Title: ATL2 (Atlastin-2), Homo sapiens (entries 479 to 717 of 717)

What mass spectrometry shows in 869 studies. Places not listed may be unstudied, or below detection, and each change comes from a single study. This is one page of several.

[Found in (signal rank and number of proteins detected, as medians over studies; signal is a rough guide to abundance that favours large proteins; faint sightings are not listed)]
• skin-derived mast cells | no. 2800 of 4100 (1 study)
• OVSAHO cells | no. 3100 of 5000 (1 study)
• ovarian clear cell carcinoma cells | no. 3500 of 6100 (1 study)
• monocyte-derived macrophages | no. 2900 of 4300 (5 studies, 1300 to 4600)
• blood neutrophils | no. 3200 of 5000 (1 study)
• HFFF-TERT fibroblasts | no. 3700 of 6900 (2 studies, 3100 to 4300)
• CD4+ T cells | no. 3900 of 7700 (2 studies, 3400 to 4500)
• SEM cells | no. 4000 of 8100 (1 study)
• interventricular septum | no. 3300 of 5400 (1 study)
• JeKo-1 cells | no. 3400 of 5500 (1 study)
• retinal pigment epithelium | no. 3800 of 7100 (1 study)
• THP-1 macrophages | no. 3400 of 5500 (5 studies, 2500 to 3700)
• pancreas | no. 3600 of 6300 (2 studies, 3000 to 4300)
• peripheral blood leukemia cells | no. 3400 of 5600 (3 studies, 3400 to 3500)
• MV4-11 cells | no. 3800 of 6700 (5 studies, 2500 to 4500)
• low-grade serous ovarian carcinoma cell lines | no. 3400 of 5500 (1 study)
• BLM cells | no. 4100 of 7700 (1 study)
• liver metastasis | no. 3900 of 7000 (1 study)
• lentoid bodies | no. 4300 of 8700 (1 study)
• renal proximal tubular epithelial cells (Homo sapiens with BK polyomavirus) | no. 4000 of 7500 (1 study)
• double-positive cells | no. 3500 of 5800 (1 study)
• ES-2 cells | no. 3300 of 4800 (1 study)
• differentiated neural progenitor cells | no. 3600 of 5900 (1 study)
• renal proximal tubular epithelial cells | no. 4100 of 7500 (1 study)
• kidney tubular epithelial cells | no. 4500 of 9200 (1 study)
• HFFF-TERT fibroblasts (Homo sapiens with Vaccinia virus) | no. 3900 of 6900 (2 studies, 3600 to 4300)
• medulloblastoma | no. 4100 of 7700 (2 studies, 4000 to 4300)
• cancer cell lines | no. 3900 of 6900 (2 studies, 2900 to 5000)
• peripheral blood AML blasts | no. 3500 of 5500 (1 study)
• pancreatic neuroendocrine neoplasm | no. 4000 of 7000 (1 study)
• SK-MEL-2 cells | no. 3900 of 6600 (1 study)
• tonsil | no. 3400 of 5000 (1 study)
• leukemic stem/progenitor cells | no. 4200 of 7800 (1 study)
• medulloblastoma tumor | no. 4300 of 8300 (1 study)
• VL-17A cells | no. 3700 of 6100 (1 study)
• AMO-1 cells | no. 3500 of 5300 (1 study)
• ARPE-19 cells | no. 4400 of 8300 (1 study)
• Jurkat cells | no. 3900 of 6500 (9 studies, middle half 3400 to 4500)
• LP-1 cells | no. 4300 of 8100 (1 study)
• cerebral cortex | no. 3600 of 5600 (3 studies, 2400 to 3800)
• SCaBER cells | no. 3500 of 5400 (1 study)
• fibroblasts (Homo sapiens with Murine respirovirus) | no. 4100 of 7300 (1 study)
• MCF7 and T47D cells | no. 4200 of 7400 (1 study)
• SW1990 cells | no. 4100 of 7000 (1 study)
• T24 cells | no. 4300 of 7700 (2 studies, 4000 to 4500)
• T47D cells | no. 4000 of 6900 (1 study)
• 1BR3-hTERT cells | no. 4200 of 7400 (1 study)
• astrocytes (Homo sapiens with Human immunodeficiency virus 1 with Severe acute respiratory syndrome coronavirus 2) | no. 3700 of 5600 (1 study)
• bone marrow mesenchymal stromal cells | no. 3800 of 5800 (1 study)
• cancer-associated fibroblasts | no. 3900 of 6400 (1 study)
• pancreatic stroma | no. 3600 of 5300 (1 study)
• LPS141 cells | no. 4000 of 6600 (1 study)
• astrocytes | no. 3700 of 5600 (1 study)
• HFFF2 cells | no. 4100 of 6700 (1 study)
• astrocytes (Homo sapiens with Severe acute respiratory syndrome coronavirus 2) | no. 3800 of 5600 (1 study)
• DKFZ-BT66 cells | no. 3800 of 5700 (1 study)
• synovial fibroblasts | no. 3900 of 6000 (1 study)
• iPSC-derived microglia | no. 4200 of 6700 (2 studies, 4200 to 4300)
• DKFZ-BT40 cells | no. 3900 of 5600 (1 study)
• RCC4 cells | no. 4100 of 6300 (1 study)
• CD34+ hematopoietic stem/progenitor cells | no. 4400 of 7000 (1 study)
• mobilized peripheral blood CD34+ cells | no. 4800 of 8300 (1 study)
• microglia | no. 4600 of 7200 (1 study)
• mesangial cells | no. 4500 of 6800 (1 study)
• BT-549 cells | no. 4700 of 7200 (2 studies, 4500 to 4800)
• Ewing sarcoma cells | no. 4800 of 7300 (1 study)
• IMR-90 cells | no. 4800 of 7500 (1 study)

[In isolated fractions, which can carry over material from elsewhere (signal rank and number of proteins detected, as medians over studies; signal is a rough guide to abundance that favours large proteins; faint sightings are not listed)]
• HEK293T cells, REEP5-positive ER membrane vesicles | no. 55 of 3700 (1 study)
• SHEP21N cells, membranes | no. 170 of 3200 (1 study)
• HEK293T cells, SEC61b-positive ER membrane vesicles | no. 160 of 1700 (1 study)
• NGP cells, plasma membrane | no. 310 of 5500 (1 study)
• Kelly cells, plasma membrane | no. 250 of 3400 (1 study)
• NB-EBC1 cells, plasma membrane | no. 400 of 5000 (1 study)
• rhabdomyosarcoma cells, membranes | no. 400 of 4500 (1 study)
• PC-3 cells, membranes | no. 460 of 4600 (1 study)
• Caco-2 cells, membranes | no. 370 of 2600 (1 study)
• HEK293T cells, microsomes | no. 610 of 6400 (1 study)
• NBL-S cells, plasma membrane | no. 630 of 4800 (1 study)
• SK-N-BE(2)-C cells, plasma membrane | no. 690 of 4900 (1 study)
• Ewing sarcoma xenograft tumors, plasma membrane (Homo sapiens with Mus musculus) | no. 440 of 1800 (1 study)
• K562 cells, lysosomal insoluble fraction | no. 690 of 3600 (1 study)
• SK-N-AS cells, plasma membrane | no. 800 of 4400 (1 study)
• N/TERT keratinocytes, cell surface | no. 680 of 2800 (1 study)
• MDA-MB-231 cells, membranes | no. 900 of 4300 (1 study)
• HCT116 cells, nucleus | no. 960 of 4700 (1 study)
• PNT2 cells, membranes | no. 770 of 3000 (1 study)
• K562 cells, lysosomes | no. 880 of 3700 (1 study)
• IMR-5 cells, plasma membrane | no. 970 of 4500 (1 study)
• HEK293 cells, mitochondria | no. 1100 of 5300 (2 studies, 890 to 1400)
• glioblastoma cells, mitochondria-associated membranes | no. 1400 of 7500 (1 study)
• SH-SY5Y cells, plasma membrane | no. 1100 of 4600 (1 study)
• NLF cells, plasma membrane | no. 1200 of 4300 (1 study)
• neuroblastoma xenograft, plasma membrane | no. 1200 of 4400 (1 study)
• Huh7 cells, cytoplasm | no. 1400 of 5700 (1 study)
• naive pluripotent stem cells, chromatin | no. 1500 of 5600 (1 study)
• K562 cells, NP-40-soluble fraction | no. 1500 of 5400 (1 study)
• cerebral cortex, microvessels | no. 1600 of 6100 (1 study)
• fibroblasts, organelles (Homo sapiens with Murine respirovirus) | no. 1700 of 6700 (1 study)
• fibroblasts, organelles | no. 1800 of 6700 (1 study)

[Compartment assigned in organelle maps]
• endoplasmic reticulum | Flp-In 293 cells, MRC-5 cells, fibroblasts, liver, HEK293 cells, SGBS adipocytes, U2OS cells, THP-1 cells, iNeurons

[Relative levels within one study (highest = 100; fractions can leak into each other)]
• SUM149PT cells 100, BT-20 cells 80, CAL-51 cells 71, MDA-MB-157 cells 70, down to T47D cells 36
• HCC1599 cells 100, HCC2157 cells 78, MDA-MB-468 cells 67, SUM185PE cells 57, down to HCC1937 cells 39
• hepatocytes 100, Kupffer cells 41, liver sinusoidal endothelial cells 30, hepatic stellate cells 7
• induced pluripotent stem cells 100, embryoid bodies 90, foreskin fibroblasts 47
• HL-60 cells 100, U-937 cells 89, Mono-Mac-6 cells 84, PLB-985 cells 81, down to OCI-AML2 cells 28
• SK-MEL-3 cells 100, SH-4 cells 83, RPMI-7951 cells 69, SK-MEL-1 cells 61, down to A375 cells 27
• SU.86.86 cells 100, KYSE-270 cells 93, TT cells 49, COR-L24 cells 29
• Caco-2 cells membranes 100, PNT2 cells membranes 49, SK-BR-3 cells membranes 27
• NUGC cells 100, MKN cells 46, HFE cells 40
• induced pluripotent stem cells 100, iPSC-derived endothelial cells 41, HUVEC 35
• CAL-33 cells 100, SK-N-AS cells 75, HEK293T cells 65, Jurkat cells 28
• pelvis 100, vertebra 49, skull 27
• adipocytes 100, white adipose tissue 69, stromal vascular fraction 48
• U2OS cells 100, HCT116 cells 70, HEK293T cells 67, RPE1 cells 56
• PLC/PRF/5 cells 100, HepG2 cells 77, HuH-1 cells 74, Huh7 cells 69, down to PH5CH hepatocytes 39
• NCI-H2030 cells 100, SK-MEL-147 cells 75, A431 cells 66, LPS141 cells 60, down to Jurkat cells 22
• HPAC cells 100, Panc 10.05 cells 74, PANC-1 cells 66, AsPC-1 cells 57, down to SW1990 cells 20
• PLC/PRF/5 cells 100, HepG2 cells 77, HuH-1 cells 74, Huh7 cells 69, down to PH5CH cells 39
• CaOV3 cells 100, A2780 cells 76, NIH:OVCAR-3 cells 74, IGROV1 cells 62, down to ES-2 cells 26
• fractions of neural stem cells: cytosol 100, whole 84, nucleus 36
• fractions of HEK293T cells: REEP5-positive ER membrane vesicles 100, microsomes 8, whole 3
• fractions of HEK293T cells: SEC61b-positive ER membrane vesicles 100, microsomes 19, whole 6

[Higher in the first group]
• human A1847 ovarian cancer cells | thalidomide-degrader-resistant vs parental | 2.1× (n=4)
• human A375 melanoma cells | CR-1-31-B (10 nM, 36 h) vs DMSO | 1.6× (n=4)
• BRAF-inhibitor-resistant human A375R melanoma cells selected with PLX4032 | CR-1-31-B (10 nM, 36 h) vs DMSO | 1.6× (n=4)
• primary B cells isolated from human peripheral blood and cultured | EBV infection (2 days) vs uninfected | 1.9× (n=3)
• primary B cells isolated from human peripheral blood and cultured | EBV infection (4 days) vs uninfected | 1.5× (n=3)
• primary B cells isolated from human peripheral blood and cultured | EBV infection (7 days) vs uninfected | 1.7× (n=3)
• primary B cells isolated from human peripheral blood and cultured | EBV infection (14 days) vs uninfected | 1.8× (n=3)
• primary B cells isolated from human peripheral blood and cultured | EBV infection (28 days) vs uninfected | 1.7× (n=3)
• 10-week cortical organoids differentiated from human induced pluripotent stem cells vs human induced pluripotent stem cells (UCLiOO017-A-1 line) | cortical organoids (IDMA medium) vs undifferentiated iPSCs | 1.7× (n=3)
• cultured human cells (FamC set) | Torin plus ATR inhibitor vs Torin alone | 1.6× (n=4)
• cultured human cells (FamB set) | Torin plus ATR inhibitor vs Torin alone | 1.4× (n=4)
• adipocytes differentiated in culture from stromal vascular fraction cells of human subcutaneous adipose tissue | rosiglitazone vs solvent control | 2.8× (n=7)
• human HEK293T cells | chronic heat stress 39 °C for 4 days vs 37 °C, wild type | 1.5× (n=3)
• human HEK293T cells | MG132 vs DMSO in complete medium | 2.2× (n=4)
• human HEK293T cells | MG132 vs DMSO in cysteine-free medium | 2.6× (n=4)
• human HEK293T cells | MLN4924 vs DMSO in cysteine-free medium | 1.7× (n=4)
• human hematopoietic stem cells cultured ex vivo | day 11 vs day 7 of culture | quantified only in Day 11 (n=4)
• human HFF-1 foreskin fibroblasts | HCMV infection (72 h) vs mock, in wild-type cells | 2.1× (n=4)
• human HFF-1 foreskin fibroblasts | HCMV infection (48 h) vs mock, in ZAP knockout cells | 1.6× (n=4)
• human HT-1080 cells | PSTK knockout vs wild type | 1.5× (n=5)
• human induced pluripotent stem cells 201B7 vs human dermal fibroblasts HDF1388 in culture | iPSC 201B7 vs parental dermal fibroblasts | 5.2× (n=3)
• small extracellular vesicles from the supernatant of human iPSC-derived astrocytes | JC polyomavirus infection (day 14) vs mock infection | 1.8× (n=4)
• human KOLF2.1J iPSCs differentiated into neurons in culture | day 7 of neuronal differentiation vs undifferentiated iPSCs | 2.2× (n=5)
• human KOLF2.1J iPSCs differentiated into neurons in culture | day 10 of neuronal differentiation vs undifferentiated iPSCs | 1.8× (n=5)
• human KOLF2.1J iPSCs differentiated into neurons in culture | day 14 of neuronal differentiation vs undifferentiated iPSCs | 1.9× (n=5)
• human KOLF2.1J iPSCs differentiated into neurons in culture | day 21 of neuronal differentiation vs undifferentiated iPSCs | 2.1× (n=5)
• human KOLF2.1J iPSCs differentiated into neurons in culture | day 28 of neuronal differentiation vs undifferentiated iPSCs | 2.3× (n=5)
• human Ff-I01 iPSCs differentiated into hepatocyte-like cells in 2D culture | day 4 of differentiation vs day 0 iPSCs | 4.5× (n=2)
• human Ff-I01 iPSCs differentiated into hepatocyte-like cells in 2D culture | day 7 of differentiation vs day 0 iPSCs | 4.6× (n=3)
• human Ff-I01 iPSCs differentiated into hepatocyte-like cells in 2D culture | day 9 of differentiation vs day 0 iPSCs | 2.2× (n=3)
• human Ff-I01 iPSCs differentiated into hepatocyte-like cells in 2D culture | day 11 of differentiation vs day 0 iPSCs | 1.8× (n=3); this study has 3 more such comparisons
• human K562 leukemia cells | CDS2 knockout vs control sgRNA | 1.6× (n=4)
• fresh-frozen tumour tissue from patients with liver or bile duct cancers | hepatocellular carcinoma vs intrahepatic cholangiocarcinoma on normal liver | 2.6× (n=6)
• human MDA-MB-231 breast cancer cells | Melbourne Medium vs conventional DMEM, both in 2D culture | 1.5× (n=4)
• human MDA-MB-435 cells | CPYPP (10 µM, 24 h) vs untreated | 1.5× (n=2)
• extracellular vesicles secreted by human MOLM-14 acute myeloid leukemia cells | 100 nM crenolanib vs DMSO control | 1.3× (n=3)
• extracellular vesicles secreted by human MOLM-14 acute myeloid leukemia cells | 10 nM crenolanib plus 50 nM HPI-1 vs DMSO control | 1.4× (n=3)
• primary human myotubes differentiated in culture from skeletal muscle myoblasts in serum-free medium | day 10 vs day 1 of differentiation, with IGF1 | 2× (n=4)
• human pancreatic ductal adenocarcinoma cells | JWJ-01-306 (5 days) vs DMSO | 1.7× (n=3)
• human PaTu-8902 pancreatic cancer cells | 500 nM brequinar (7 days) vs DMSO | 1.6× (n=3)
• human PaTu-8902 pancreatic cancer cells | 5 uM brequinar (7 days) vs DMSO | 2.3× (n=3)
• human SH-SY5Y neuroblastoma cells | retinoic acid in 10% FBS for 6 days vs undifferentiated | 2.3× (n=3)
• human SH-SY5Y neuroblastoma cells | retinoic acid then retinoic acid plus TPA in 10% FBS for 6 days vs undifferentiated | 1.9× (n=3)
• human U-2 OS osteosarcoma cells | CPSF6 knockdown vs non-silencing control, both at 39 °C | 1.6× (n=4)

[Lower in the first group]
• BRAF-inhibitor-resistant human A375R melanoma cells selected with PLX4032 vs human A375 melanoma cells | BRAF-inhibitor-resistant A375R vs parental A375, both DMSO-treated | 1.5× (n=4)
• human A549 lung adenocarcinoma cells pre-treated with interferon alpha | RTCB knockout vs non-targeting control, both pre-treated with interferon alpha | 1.6× (n=4)
• primary normal human bronchial epithelial cells (NHBE) grown in culture | DZNep vs vehicle, mock-infected | 1.7× (n=6)
• primary normal human bronchial epithelial cells (NHBE) grown in culture | DZNep vs vehicle, SARS-CoV-2 infected | 1.8× (n=6)
• human BxPC-3 pancreatic ductal adenocarcinoma cells | RS-35d (20 µM, 24 h) vs DMSO vehicle | 1.9× (n=3)
• brain microvessels isolated from post-mortem human cortex | development group (neonates and infants) vs children and adults | 2.3× (n=10)
• cultured human cells (FamC set) | Torin vs DMSO | 2× (n=4)
• cultured human cells (FamB set) | Torin vs DMSO | 1.8× (n=4)
• human HCC827 lung adenocarcinoma cells | gefitinib-resistant HCC827/GR vs parental HCC827 | 1.6× (n=3)
• immature hepatocytes (day 16 of differentiation) derived from human embryonic stem cells | HNF4A DNA-binding domain deletion vs wild type, at day 16 | 1.6× (n=4)
• human hiPSC-derived Ngn2-induced neurons vs human hiPSCs | Ngn2-induced neurons (18 days) vs hiPSCs | 2.4× (n=2)
• H9 human embryonic stem cells differentiating into induced neurons by NGN2 induction | day 4 vs day 0 of neuronal differentiation | 1.4× (n=2)
• H9 human embryonic stem cells differentiating into induced neurons by NGN2 induction | day 8 vs day 0 of neuronal differentiation | 1.4× (n=2)
• H9 human embryonic stem cells differentiating into induced neurons by NGN2 induction | day 10 vs day 0 of neuronal differentiation | 1.4× (n=2)
• human iPSC-derived NGN2-induced glial-free excitatory neurons (igNeurons) differentiated from iPSCs | 9 days of differentiation vs undifferentiated iPSCs | 1.8× (n=3)
• human iPSC-derived NGN2-induced glial-free excitatory neurons (igNeurons) differentiated from iPSCs | day 40 neurons vs undifferentiated iPSCs | 1.7× (n=3)
• human iPSC-derived cardiomyocytes | day 60 vs day 5 of maturation, cTnC D65A mutant | quantified only in D65A day 5 (n=3)
• human iPSC-derived endothelial cells vs human induced pluripotent stem cells | iPSC-derived endothelial cells (day 21) vs undifferentiated iPSCs | 2.3× (n=3)
• human JMSU1 bladder cancer cells | erdafitinib-resistant vs parental | 1.8× (n=3)
• human K562 cells with SNORD127 gene inactivated | PMA vs untreated, in SNORD127-inactivated cells | 1.7× (n=3)
• human K562 cells with SNORD91A gene inactivated | PMA vs untreated, in SNORD91A-inactivated cells | 1.5× (n=4)
• human K562 chronic myeloid leukemia cells and their imatinib-resistant derivative ImR | imatinib-resistant ImR vs parental K562, both drug-free | 1.6× (n=4)
• human LNCaP prostate cancer cells vs human RWPE-1 benign prostate epithelial cells | LNCaP prostate cancer cells vs benign RWPE-1 cells, both in MEM | 1.6× (n=3)
• human LUHMES cells differentiated towards neurons in culture | day 15 of differentiation vs day 0, wild type | 1.5× (n=3)
• human MCF7 breast cancer cells | long-term estrogen-deprived (LTED) vs parental, both serum-starved and unstimulated | 1.5× (n=3)
• human MCF7 breast cancer cells | long-term estrogen-deprived (LTED) cells in their own estrogen-free medium vs parental cells in normal medium | 1.6× (n=3)
• human MCF7 breast cancer cells | tamoxifen-resistant (TAMR) cells with 4-hydroxytamoxifen vs parental cells in normal medium | 1.7× (n=3)
• human MCF7 breast cancer cells | long-term estrogen deprivation vs parental regular medium | 1.6× (n=3)
• human MDA-MB-231 breast cancer cells | palbociclib (7 days) vs DMSO, in serum-containing medium | 1.6× (n=2)
• human MDA-MB-231 breast cancer cells | palbociclib (7 days) vs DMSO, serum-free medium for the last 24 h | 1.4× (n=3)
• human MHH-ES-1 Ewing sarcoma cells with doxycycline-inducible EWSR1-FLI1 shRNA | doxycycline-induced EWSR1-FLI1 knockdown vs untreated | 1.9× (n=3)
• human MOLM-14 acute myeloid leukemia cells | 100 nM crenolanib vs DMSO control | 1.3× (n=3)
• human MOLM-14 acute myeloid leukemia cells | crenolanib plus HPI-1 combination vs DMSO control | 1.4× (n=3)
• 3D neural stem cell spheroids derived from human SBAD2 iPSCs by neural induction vs human SBAD2 induced pluripotent stem cells | day 21 neural stem cells vs day 0 iPSCs | 1.5× (n=5)
• human prostate cancer cells | PDIA1 knockdown vs scrambled control | 4.2× (n=5)
• human ReNcell neural stem cells differentiated into neurons | day 3 vs day 0 of neuronal induction, 2D culture | 1.5× (n=2)
• human ReNcell neural stem cells differentiated into neurons | day 8 vs day 0 of neuronal induction, 2D culture | 1.3× (n=2)
• human SW1222 colorectal cancer cells | hypoxia vs normoxia, both at pH 7.4 | 1.6× (n=3)
• human SW620 colorectal adenocarcinoma cells vs human SW480 colorectal adenocarcinoma cells | SW620 vs SW480 cells | 1.6× (n=3)
• human THP-1 cells | Semliki Forest virus infection vs mock | 1.5× (n=4)
• tissue-engineered human veins | reconditioning with whole blood vs decellularized | 1.4× (n=15)

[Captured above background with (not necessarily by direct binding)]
• anti-FLAG pull-downs from human 293FT cells | FLAG-SPSB1 pull-down vs empty vector pull-down | 5.5× (n=4)
• anti-HA pull-downs from human A549 cells constitutively expressing HA-tagged proteins | HA-ATL3 pull-down vs HA tag alone, mock-infected | 100× (n=4)
• anti-HA pull-downs from human A549 cells constitutively expressing HA-tagged proteins | HA-ATL2 pull-down vs HA tag alone, dengue virus 2 infected | 9900× (n=4)
• anti-HA pull-downs from human A549 cells constitutively expressing HA-tagged proteins | HA-ATL3 pull-down vs HA tag alone, dengue virus 2 infected | 61× (n=4)
• anti-HA pull-downs of ER-enriched post-mitochondrial fractions from human A549 cells | calnexin-HA pull-down vs untagged-cell pull-down, mock-infected | 5.8× (n=6)
• neutravidin pull-downs of clicked probe-labeled proteins from human epithelial cancer cells | x-alk-IAA probe with UV vs without UV | quantified only in x-alk-IAA UV (n=4)
• immunoprecipitates from DSP-crosslinked human HCT116 cells | anti-Protrudin immunoprecipitation vs no-antibody control | quantified only in Protrudin IP (n=3)
• human HEK293T cells expressing EMC3-mScarlet epitope-tag constructs | ER-tag anti-HA IP vs control-tag IP | 69× (n=3)
• BioID proximity-labelled proteins from human T-REx HEK293 cells | NS4A BioID vs negative control | 9.5× (n=4)

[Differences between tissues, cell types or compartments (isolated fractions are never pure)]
• Homo sapiens | primary adipocytes vs stromal vascular fraction | 2.1× higher (n=7)
• Homo sapiens CD4+ T cells | membrane/organelle fraction vs cytosol, resting cells | 4.5× higher (n=3)
• Homo sapiens | fibroblasts vs iPSCs | 2.1× lower (n=3)
• Homo sapiens | foreskin fibroblasts vs H9 embryonic stem cells | 1.4× lower (n=3)
• Homo sapiens | foreskin fibroblasts vs HS980 embryonic stem cells | 1.4× lower (n=3)
• Homo sapiens HEK293F cells | nuclear fraction vs cytoplasmic fraction | quantified only in cytoplasm input (n=4)
• human HEK293T cells expressing cleavable epitope-tagged REEP5 | microsomes vs cell lysate | 2.2× higher (n=3)
• human HEK293T cells expressing cleavable epitope-tagged SEC61b | microsomes vs cell lysate | 2.7× higher (n=3)
• Homo sapiens | hepatic stellate cells vs hepatocytes | 13× lower (n=3)
• Homo sapiens | HepG2 cells vs PH5CH hepatocytes | 1.9× higher (n=3)
• Homo sapiens | HUVECs vs iPSCs | 2.6× lower (n=3)
• Homo sapiens | hiPS cells vs HEK293 cells, both carrying inducible KRAB-dCas9 | 2.4× higher (n=3)
• Homo sapiens | KURAMOCHI vs OVSAHO cells | 1.8× higher (n=6)
• Homo sapiens | KURAMOCHI vs CAOV3 cells | 1.8× lower (n=6)
• Homo sapiens | liver sinusoidal endothelial cells vs hepatocytes | 3.3× lower (n=3)
• human neural stem cells | nucleus vs whole cell input | 2.4× lower (n=4)
• human neural stem cells | nucleus vs cytosol | 2.7× lower (n=4)
• Homo sapiens | PC3 vs 22RV1 cells, both vehicle controls in full medium | 3× higher (n=2)
• Homo sapiens | skull vs pelvis | 2.7× lower (n=15)

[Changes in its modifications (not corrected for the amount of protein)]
• S24 phosphorylation (Q8NHH9): human DLD-1 cells | 10% serum (10 min) vs untreated | 5.8× higher (n=4)
• S24 phosphorylation (Q8NHH9): human HMEC-1 microvascular endothelial cells | calcium ionophore-derived EVs (30 min) vs PBS | 1.6× lower (n=3)
• T23 phosphorylation (Q8NHH9): differentiated human SGBS adipocytes at day 12 | 2 µM rosiglitazone vs solvent control | quantified only in rosiglitazone (n=4)
• Y43 phosphorylation (Q8NHH9): human MIA PaCa-2 cells | 10% serum (10 min) vs untreated | 29× lower (n=4)